**TLL1 – Triacylglycerol lipase-like 1, Arabidopsis thaliana**

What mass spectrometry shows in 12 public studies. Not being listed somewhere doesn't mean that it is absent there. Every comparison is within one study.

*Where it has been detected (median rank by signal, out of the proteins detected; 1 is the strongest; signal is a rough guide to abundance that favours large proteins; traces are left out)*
root [rank 500 of 2800 (2 studies, 460 to 540)]
leaf [rank 770 of 1800 (6 studies, 500 to 1000)]

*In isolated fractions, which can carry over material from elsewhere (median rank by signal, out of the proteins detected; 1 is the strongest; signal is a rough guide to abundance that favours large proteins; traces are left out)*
leaf, thylakoid membranes [rank 510 of 2000 (1 study)]

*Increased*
lincomycin vs untreated, in Col-0, in 6-day-old Arabidopsis thaliana Col-0 seedlings: 2.1x (n=3)
lincomycin vs untreated, in gun1-102 mutant, in 6-day-old Arabidopsis thaliana gun1-102 mutant seedlings: 1.7x (n=3)

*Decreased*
proUBQ10::sfGFP-MfnG (OMY-producing) vs wild type, in roots of 14-day-old Arabidopsis thaliana seedlings grown on MS Gelzan plates: 1.8x (n=3)
var1-1 mutant vs wild type, at 22 °C, in whole Arabidopsis thaliana plants: 1.7x (n=3)
var1-1 mutant vs wild type, under cold stress at 12 °C, in whole Arabidopsis thaliana plants: 14x (n=3)

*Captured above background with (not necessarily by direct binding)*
FLAG-tagged wild-type HSP70-1 pull-down vs untagged control, in anti-FLAG pull-downs from roots of Arabidopsis thaliana fei1fei2 seedlings: 2.1x (n=6)